== Rattus norvegicus Acvr1 Activin receptor type-1 ==

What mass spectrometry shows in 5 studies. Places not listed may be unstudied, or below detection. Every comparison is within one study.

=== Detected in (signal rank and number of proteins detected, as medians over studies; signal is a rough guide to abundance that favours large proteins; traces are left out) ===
- glomerulus [rank 3600 of 6200 (1 study)]
- spinal cord [rank 4000 of 6000 (2 studies, 3300 to 4800)]
- primitive heart tube [rank 4700 of 7100 (1 study)]

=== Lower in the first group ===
- 3 days of differentiation vs undifferentiated myoblasts — membrane-enriched fraction of rat L6 myoblast cell line differentiated into myotubes — 1.6× (n=3)
- 7-day myotubes vs undifferentiated myoblasts — membrane-enriched fraction of rat L6 myoblast cell line differentiated into myotubes — 1.8× (n=3)